Pdx1 – Pancreas/duodenum homeobox protein 1, Rattus norvegicus [P52947]

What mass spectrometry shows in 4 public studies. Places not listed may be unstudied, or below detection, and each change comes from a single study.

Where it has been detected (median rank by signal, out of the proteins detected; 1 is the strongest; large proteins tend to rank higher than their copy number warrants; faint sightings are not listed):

* INS-1E cells; #1300 of 6300 (2 studies, 1100 to 1400)
* INS-1 832/13 cells; #2200 of 3200 (1 study)
* INS-1 cells; #3100 of 5000 (1 study)

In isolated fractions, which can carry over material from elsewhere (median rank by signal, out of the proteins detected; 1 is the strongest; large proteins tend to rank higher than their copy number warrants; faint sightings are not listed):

* INS-1E cells, membranes; #850 of 9300 (1 study)
* INS-1E cells, cytoplasm; #940 of 6800 (1 study)
* INS-1E cells, nucleus; #2400 of 9300 (1 study)

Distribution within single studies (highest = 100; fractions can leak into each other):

* fractions of INS-1E cells: cytoplasm 100, membranes 86, whole 63, nucleus 25

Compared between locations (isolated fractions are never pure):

* nucleus vs total lysate [Rattus norvegicus INS-1E cells]: 2.7× lower (n=3)